Homo sapiens A8K818 – cDNA FLJ75784, highly similar to Homo sapiens CD3E antigen, epsilon polypeptide associated protein (CD3EAP), mRNA

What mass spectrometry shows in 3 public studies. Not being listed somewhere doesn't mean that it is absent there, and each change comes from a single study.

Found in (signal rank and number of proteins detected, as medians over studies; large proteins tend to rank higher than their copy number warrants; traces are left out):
- TIG-3 cells; no. 2600 of 6700 (1 study)
- T24 cells; no. 3300 of 5700 (1 study)
- HEK293 cells; no. 4700 of 8200 (1 study)